**CYBA Cytochrome b-245 light chain, Homo sapiens [P13498] (entries 1 to 223 of 447)**

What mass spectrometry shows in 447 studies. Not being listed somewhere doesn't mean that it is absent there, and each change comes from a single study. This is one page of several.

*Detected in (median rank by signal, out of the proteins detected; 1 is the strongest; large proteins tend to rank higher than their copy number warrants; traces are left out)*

* pelvis bone marrow — no. 140 of 5500 (1 study)
* vertebra bone marrow — no. 150 of 5400 (1 study)
* microglia — no. 180 of 7200 (1 study)
* blood neutrophils — no. 180 of 3500 (10 studies, middle half 110 to 240)
* monocytes (Homo sapiens with Zika virus) — no. 170 of 2800 (1 study)
* intermediate monocytes — no. 300 of 4100 (1 study)
* iPSC-derived microglia — no. 400 of 4800 (4 studies, 190 to 1700)
* monocytes — no. 340 of 2900 (4 studies, 150 to 1400)
* skull bone marrow — no. 420 of 4300 (1 study)
* macrophages — no. 450 of 3600 (2 studies, 280 to 610)
* circulating osteoprogenitor cells — no. 460 of 2900 (1 study)
* monocyte-derived macrophages — no. 590 of 4300 (9 studies, middle half 160 to 850)
* pelvis — no. 740 of 5400 (1 study)
* SU.86.86 cells — no. 900 of 7900 (1 study)
* KM12C cells — no. 910 of 6800 (1 study)
* intervertebral disc (Homo sapiens with Mycobacterium tuberculosis) — no. 430 of 1400 (1 study)
* blood — no. 680 of 3400 (1 study)
* melanoma tumor — no. 610 of 2700 (1 study)
* lung alveoli — no. 520 of 1700 (1 study)
* iPSC-derived macrophages — no. 980 of 5300 (3 studies, 780 to 1500)
* bone marrow — no. 860 of 3800 (2 studies, 460 to 1300)
* thrombus — no. 490 of 1200 (1 study)
* THP-1 cells (Homo sapiens with Mycobacterium marinum) — no. 780 of 3100 (1 study)
* Calu-3 cells — no. 1200 of 7400 (2 studies, 1200 to 1300)
* skull — no. 1000 of 5100 (1 study)
* neutrophils — no. 800 of 2900 (5 studies, 130 to 1000)
* vertebra — no. 1100 of 5700 (1 study)
* THP-1 macrophages — no. 850 of 3100 (7 studies, 640 to 2000)
* Huh7 xenograft tumor (Homo sapiens with Mus musculus) — no. 1000 of 4400 (1 study)
* amniotic fluid cells — no. 820 of 2700 (1 study)
* Huh7 cells (Homo sapiens with Severe acute respiratory syndrome coronavirus 2) — no. 1400 of 7600 (1 study)
* tonsil — no. 1100 of 5000 (1 study)
* peripheral blood mononuclear cells — no. 1300 of 5900 (5 studies, 170 to 1800)
* A549-ACE2 cells (Homo sapiens with Severe acute respiratory syndrome-related coronavirus) — no. 1300 of 5700 (1 study)
* drain fluid — no. 640 of 1500 (1 study)
* saliva — no. 610 of 1200 (1 study)
* SK-N-BE(2) cells — no. 1500 of 7600 (1 study)
* mature scar — no. 680 of 1400 (1 study)
* spleen — no. 1000 of 3200 (1 study)
* meninges — no. 1000 of 3100 (1 study)
* T-REx-293 cells — no. 1700 of 8900 (1 study)
* liver metastasis — no. 1500 of 7000 (1 study)
* sonicate fluid — no. 960 of 2700 (1 study)
* surgical drain fluid — no. 760 of 1700 (1 study)
* KM12SM cells — no. 1500 of 6700 (1 study)
* AML cells — no. 1500 of 6300 (2 studies, 1400 to 1600)
* monocyte-derived dendritic cells — no. 870 of 2100 (1 study)
* A549-ACE2 cells (Homo sapiens with Severe acute respiratory syndrome coronavirus 2) — no. 1400 of 5700 (1 study)
* naive B cells — no. 1100 of 3300 (2 studies, 910 to 1300)
* MUTZ-3 cells — no. 1300 of 4200 (1 study)
* cultured cancer cells — no. 1800 of 8300 (1 study)
* leukocytes — no. 600 of 880 (1 study)
* ovarian carcinoma — no. 1300 of 4400 (1 study)
* bone marrow plasma cells — no. 1400 of 4900 (2 studies, 1100 to 1800)
* aortic valve — no. 1300 of 3800 (1 study)
* bile duct — no. 1400 of 4600 (1 study)
* THP-1 cells — no. 1500 of 5100 (13 studies, middle half 1100 to 2300)
* tumor-associated macrophages — no. 1500 of 4700 (2 studies, 780 to 2200)
* AML blasts — no. 1700 of 5800 (2 studies, 1300 to 2100)
* pancreatic tumor — no. 2000 of 7600 (3 studies, 1800 to 3100)
* metastatic pancreatic ductal adenocarcinoma tumor — no. 1900 of 7000 (1 study)
* uterine fluid — no. 1100 of 2400 (1 study)
* lung tumor — no. 1600 of 5100 (4 studies, 1600 to 2400)
* MOLM-13 cells — no. 2000 of 7600 (2 studies, 1800 to 2200)
* B cells — no. 1300 of 2900 (3 studies, 140 to 1600)
* lung — no. 1800 of 5800 (5 studies, 1300 to 1900)
* peripheral blood AML blasts — no. 1800 of 5500 (1 study)
* OCI-AML3 cells — no. 1700 of 4300 (3 studies, 1000 to 2100)
* OE33 cells — no. 1700 of 4600 (2 studies, 1600 to 1900)
* Burkitt lymphoma tumor — no. 1800 of 4900 (1 study)
* NB4 cells — no. 1800 of 4900 (2 studies, 620 to 3000)
* MDA-MB-468 cells — no. 2400 of 8800 (2 studies, 1400 to 3500)
* U1 cells (Homo sapiens with Human immunodeficiency virus 1) — no. 2100 of 6400 (1 study)
* CD4+ CAR-T cells — no. 1900 of 5100 (1 study)
* SW1463 cells — no. 2500 of 8600 (1 study)
* colon — no. 1800 of 4600 (4 studies, 1500 to 3100)
* NUGC-4 cells — no. 1300 of 2300 (1 study)
* craniopharyngioma — no. 1600 of 3600 (1 study)
* CD8+ CAR-T cells — no. 2200 of 6400 (1 study)
* RCC4 cells — no. 2200 of 6300 (1 study)
* temporal artery — no. 1800 of 4200 (1 study)
* low-density neutrophils — no. 1600 of 3200 (1 study)
* 293T cells — no. 2400 of 7600 (1 study)
* U-87 MG cells — no. 1400 of 2500 (1 study)
* 293T cells (Homo sapiens with Severe acute respiratory syndrome coronavirus 2) — no. 2400 of 7600 (1 study)
* leukemic stem/progenitor cells — no. 2500 of 7800 (1 study)
* adrenal gland — no. 2400 of 6900 (2 studies, 1400 to 3400)
* RMG-1 cells — no. 1500 of 2500 (1 study)
* Caco-2 cells (Homo sapiens with Severe acute respiratory syndrome coronavirus 2) — no. 2200 of 5900 (2 studies, 1900 to 2600)
* EOL-1 cells — no. 2200 of 5900 (1 study)
* subcutaneous adipose tissue — no. 1800 of 3900 (2 studies, 1300 to 2400)
* Huh7 cells — no. 2500 of 7600 (7 studies, 1400 to 6400)
* mobilized peripheral blood CD34+ cells — no. 2700 of 8300 (1 study)
* liver — no. 2200 of 5400 (8 studies, middle half 1400 to 3400)
* SIG-M5 cells — no. 2300 of 5800 (1 study)
* MV4-11 cells — no. 2400 of 6300 (6 studies, 1100 to 3400)
* SiHa cells (Homo sapiens with Human papillomavirus type 16) — no. 1900 of 3900 (1 study)
* OCI-AML2 cells — no. 2200 of 5200 (2 studies, 1500 to 2800)
* bone marrow leukemic blasts — no. 1400 of 2200 (1 study)
* Mono-Mac-6 cells — no. 2400 of 6000 (1 study)
* urinary bladder — no. 2100 of 4600 (1 study)
* CD4+ T cells — no. 2700 of 7700 (2 studies, 2000 to 3500)
* Calu-3 cells (Homo sapiens with Severe acute respiratory syndrome coronavirus 2) — no. 2700 of 7400 (3 studies, 1500 to 3800)
* HepG2 cells — no. 2700 of 7200 (13 studies, middle half 2000 to 3000)
* A549-ACE2 cells — no. 2400 of 6000 (2 studies, 1300 to 3600)
* DLD-1 cells — no. 2100 of 4200 (6 studies, 1500 to 4300)
* activated CD4+ T cells — no. 1900 of 3400 (1 study)
* T cells — no. 2300 of 5100 (3 studies, 1300 to 2400)
* colon organoids — no. 2800 of 7500 (1 study)
* rectal cancer — no. 2000 of 4000 (1 study)
* MCF-7 cells — no. 2800 of 7400 (11 studies, middle half 2100 to 3700)
* pancreatic tumor epithelium — no. 1800 of 3200 (1 study)
* peripheral blood leukemia cells — no. 2400 of 5600 (2 studies, 1800 to 3000)
* occipital artery — no. 2100 of 4200 (1 study)
* 3D bone model — no. 1900 of 3300 (1 study)
* HPAF-II cells — no. 1900 of 3400 (2 studies, 1100 to 2800)
* RPMI-8226 cells — no. 2600 of 6200 (2 studies, 2400 to 2800)
* OPM-2 cells — no. 3000 of 8100 (1 study)
* colorectal tumor — no. 2100 of 4000 (5 studies, 1500 to 3500)
* skin — no. 2200 of 4100 (2 studies, 1400 to 3000)
* SKM-1 cells — no. 2600 of 6000 (1 study)
* ovarian clear cell carcinoma cells — no. 2700 of 6100 (1 study)
* keratinocytes — no. 2200 of 4300 (1 study)
* BLM cells — no. 3000 of 7700 (1 study)
* T24 cells — no. 2700 of 6400 (2 studies, 1700 to 3800)
* oral squamous cell carcinoma — no. 2300 of 4600 (1 study)
* proximal tubular epithelial cells — no. 2700 of 6400 (1 study)
* MM6 cells — no. 2700 of 5900 (1 study)
* pancreatic stroma — no. 2500 of 5300 (1 study)
* colon mucosa — no. 2300 of 4600 (2 studies, 2200 to 2500)
* Caki-1 cells — no. 2000 of 3400 (1 study)
* PSN1 cells — no. 3300 of 8900 (1 study)
* jejunal enteroids — no. 2900 of 6700 (1 study)
* liver sinusoidal endothelial cells — no. 2900 of 6800 (1 study)
* PEO1 cells — no. 2800 of 6300 (1 study)
* Caki-2 cells — no. 2000 of 3300 (1 study)
* ovarian tumor — no. 3000 of 7300 (3 studies, 1700 to 3100)
* H226 cells — no. 2000 of 3100 (1 study)
* A549 cells (Homo sapiens with Influenza B virus) — no. 2600 of 5300 (1 study)
* HT-29 cells — no. 3100 of 7500 (5 studies, 550 to 5300)
* hepatic stellate cells — no. 2900 of 6400 (1 study)
* PL-21 cells — no. 2700 of 5700 (1 study)
* thoracic aorta — no. 3000 of 6800 (1 study)
* HCT-15 cells — no. 2700 of 5400 (1 study)
* LS180 cells — no. 3800 of 11000 (1 study)
* HL-60 cells — no. 2800 of 5700 (1 study)
* OCI-AML5 cells — no. 2800 of 5900 (1 study)
* Caco-2 cells — no. 2600 of 5200 (3 studies, 1900 to 2800)
* jejunal mucosa — no. 2900 of 6400 (1 study)
* KYSE-270 cells — no. 3400 of 8300 (1 study)
* acute myeloid leukemia cells — no. 2400 of 4300 (1 study)
* Ishikawa cells — no. 3100 of 6800 (1 study)
* high-grade glioma — no. 2500 of 4600 (1 study)
* HEK293 cells — no. 3200 of 7300 (13 studies, middle half 2500 to 3900)
* ACHN cells — no. 2200 of 3400 (1 study)
* PLB-985 cells — no. 2900 of 5900 (1 study)
* HEL cells — no. 2800 of 5500 (1 study)
* A549 cells — no. 3200 of 7200 (15 studies, middle half 2900 to 3900)
* head and neck squamous cell carcinoma tumor — no. 3600 of 9200 (1 study)
* JeKo-1 cells — no. 2900 of 5500 (1 study)
* melanoma — no. 3000 of 6100 (2 studies, 2300 to 3800)
* olfactory mucosa — no. 2200 of 3300 (1 study)
* QH cells — no. 2300 of 3500 (1 study)
* MIA PaCa-2 cells — no. 3100 of 6100 (5 studies, 1000 to 3900)
* HCT116 cells — no. 3300 of 6700 (13 studies, middle half 2300 to 4000)
* Flp-In T-REx 293 cells — no. 3600 of 8300 (1 study)
* CD4+CCR6- T cells — no. 2800 of 5000 (1 study)
* interventricular septum — no. 2900 of 5400 (1 study)
* pancreatic cancer cell lines — no. 2400 of 3500 (1 study)
* intestinal organoid monolayers (Homo sapiens with microbial community) — no. 3200 of 6300 (1 study)
* THP-1 cells (Homo sapiens with Semliki Forest virus) — no. 2800 of 4900 (1 study)
* breast tumor — no. 3300 of 6700 (1 study)
* ileum — no. 2400 of 3500 (1 study)
* NCI-H929 cells — no. 3700 of 8500 (1 study)
* Huh7 cells (Homo sapiens with MERS coronavirus) — no. 3400 of 6900 (1 study)
* A-498 cells — no. 3000 of 5300 (2 studies, 2300 to 3700)
* Kasumi-1 cells — no. 3200 of 5900 (1 study)
* colon goblet cells — no. 3400 of 6800 (1 study)
* U937 cells — no. 3100 of 5800 (5 studies, 2000 to 4700)
* HMy2.C1R cells — no. 3700 of 7700 (1 study)
* pancreatic stellate cells — no. 2700 of 4200 (1 study)
* SK-MEL-28 cells — no. 3500 of 7000 (2 studies, 1800 to 5200)
* AGS cells — no. 3000 of 5300 (3 studies, 2500 to 4700)
* glioblastoma — no. 3800 of 8300 (2 studies, 2900 to 4700)
* Jurkat cells — no. 3600 of 7500 (4 studies, 1000 to 4500)
* A549 cells (Homo sapiens with Severe acute respiratory syndrome coronavirus 2) — no. 3100 of 5500 (2 studies, 1000 to 5200)
* mesenchymal stem cells — no. 3400 of 6300 (1 study)
* TEX cells — no. 3600 of 6800 (1 study)
* A549 cells (Homo sapiens with Influenza A virus) — no. 4000 of 8600 (3 studies, 3100 to 4700)
* HEK293T cells — no. 3800 of 7400 (8 studies, middle half 3200 to 4400)
* MM1 cells — no. 3500 of 6400 (2 studies, 2700 to 4300)
* CD34+ bone marrow cells — no. 2800 of 4100 (1 study)
* sperm — no. 3100 of 5000 (3 studies, 2000 to 4200)
* SKOV3-IP1 cells — no. 3600 of 6300 (1 study)
* embryonic stem cells — no. 3800 of 7200 (5 studies, 2000 to 4600)
* pleura — no. 3400 of 5500 (1 study)
* blood outgrowth endothelial cells — no. 4100 of 8300 (1 study)
* H441 cells — no. 3400 of 5500 (2 studies, 2100 to 4700)
* transplanted colon organoids — no. 3700 of 6700 (1 study)
* K562 cells — no. 3600 of 6200 (11 studies, middle half 3100 to 4300)
* HMC3 cells — no. 4100 of 8100 (2 studies, 3700 to 4500)
* CA1 region of hippocampus — no. 3400 of 5300 (1 study)
* OVCAR-8 cells — no. 3700 of 6300 (2 studies, 3600 to 3700)
* HUVEC-CS cells — no. 3600 of 5900 (1 study)
* gastric cancer cell lines — no. 4100 of 7500 (1 study)
* KMS-34 cells — no. 3200 of 4700 (1 study)
* AsPC-1 cells — no. 3900 of 6700 (1 study)
* liver endothelial cells — no. 4400 of 8400 (1 study)
* DAOY cells — no. 4000 of 7000 (1 study)
* breast — no. 3900 of 6600 (2 studies, 3700 to 4100)
* ML-2 cells — no. 3600 of 5800 (1 study)
* bronchial epithelial cells (Homo sapiens with Severe acute respiratory syndrome coronavirus 2) — no. 3600 of 5400 (1 study)
* SW480 cells — no. 4000 of 6900 (5 studies, 1400 to 5300)
* SW620 cells — no. 4000 of 6700 (2 studies, 3500 to 4400)
* bladder cancer cell lines — no. 3400 of 4900 (1 study)
* tumor pericytes — no. 3600 of 5600 (1 study)
* SD-1 cells — no. 3700 of 5700 (1 study)
* KG-1 cells — no. 3800 of 6000 (1 study)
* induced pluripotent stem cells — no. 4400 of 7800 (6 studies, 2700 to 4800)
* exocrine pancreas parenchyma — no. 3800 of 5900 (1 study)
* MDA-MB-231 cells — no. 4500 of 8300 (4 studies, 2900 to 5100)
* RKO cells — no. 4200 of 7000 (1 study)
* cardiac endothelial cells — no. 4600 of 8400 (1 study)